# Saccharomyces cerevisiae ATG20 (Autophagy-related protein 20)

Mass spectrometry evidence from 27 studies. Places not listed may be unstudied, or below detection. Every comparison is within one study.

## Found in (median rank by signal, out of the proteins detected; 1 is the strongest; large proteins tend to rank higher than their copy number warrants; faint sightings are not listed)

- cultured cells [rank 2300 of 4000 (21 studies, middle half 1800 to 2500)]

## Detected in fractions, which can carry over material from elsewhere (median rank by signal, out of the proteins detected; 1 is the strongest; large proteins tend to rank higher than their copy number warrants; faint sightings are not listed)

- cultured cells, 78,000 g pellet [rank 770 of 2800 (1 study)]

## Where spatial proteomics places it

- endosome [yeast cells]

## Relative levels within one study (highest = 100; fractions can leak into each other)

- fractions of cultured cells: 78,000 g pellet 100, 24,000 g pellet 57, 12,000 g pellet 36, cytosol 19, down to 6,000 g pellet 7

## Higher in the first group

- wild-type Saccharomyces cerevisiae cells grown in SCD medium; tunicamycin (4 h) vs untreated: 3.2-fold (n=4)
- wild-type Saccharomyces cerevisiae cells grown in SCD medium; rpn4 deletion vs wild type, both untreated: 2-fold (n=4)
- wild-type Saccharomyces cerevisiae cells grown in SCD medium; tunicamycin (4 h) vs untreated, in rpn4 deletion cells: 1.7-fold (n=4)
- haploid Saccharomyces cerevisiae cells grown in SCD medium; prior heat shock vs no heat shock, 20 h glucose starvation: 1.6-fold (n=4)
- haploid Saccharomyces cerevisiae cells grown in SCD medium; prior heat shock vs no heat shock, 1 h glucose starvation with antimycin A: 1.6-fold (n=4)
- haploid Saccharomyces cerevisiae cells grown in SCD medium; prior heat shock vs no heat shock, 20 h glucose starvation with antimycin A: 1.6-fold (n=4)

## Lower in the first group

- Saccharomyces cerevisiae anchor-away strain cells; Hsf1 depletion with Msn2/Msn4 deletion vs control strain, at 42 °C for 30 min: 2.1-fold (n=3)

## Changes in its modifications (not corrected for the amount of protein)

- S145 phosphorylation (Q07528): Saccharomyces cerevisiae wild-type cells grown in synthetic dextrose complete medium; nitrogen starvation vs exponential growth, wild type: 2.1-fold lower (n=6)
- S2 phosphorylation (Q07528): Saccharomyces cerevisiae cells grown in synthetic dextrose complete medium; rapamycin for 1 h vs untreated, in npr1 deletion cells: 1.6-fold higher (n=3)
- S2 phosphorylation (Q07528): Saccharomyces cerevisiae wild-type cells grown in synthetic dextrose complete medium; nitrogen starvation vs exponential growth, wild type: 1.6-fold higher (n=6)
- S363 phosphorylation (Q07528): Saccharomyces cerevisiae cells grown in SD medium; 8 days of starvation vs exponential growth, both untreated: 6.5-fold higher (n=3)
- S363 phosphorylation (Q07528): Saccharomyces cerevisiae BY4741 cells; starvation vs exponential growth: 2.7-fold higher (n=2)
- S515 phosphorylation (Q07528): Saccharomyces cerevisiae wild-type cells grown in synthetic dextrose complete medium; nitrogen starvation vs exponential growth, wild type: 8-fold higher (n=6)
- S90 phosphorylation (Q07528): Saccharomyces cerevisiae cells grown in synthetic dextrose complete medium; rapamycin for 1 h vs untreated, in npr1 deletion cells: 15-fold higher (n=3)
- S90 phosphorylation (Q07528): Saccharomyces cerevisiae wild-type cells grown in synthetic dextrose complete medium; nitrogen starvation vs exponential growth, wild type: 10-fold higher (n=6)
- T70 phosphorylation (Q07528): Saccharomyces cerevisiae cells grown in synthetic dextrose complete medium; rapamycin for 1 h vs untreated, in npr1 deletion cells: 9.3-fold higher (n=3)
- T70 phosphorylation (Q07528): Saccharomyces cerevisiae wild-type cells grown in synthetic dextrose complete medium; nitrogen starvation vs exponential growth, wild type: 6.2-fold higher (n=6)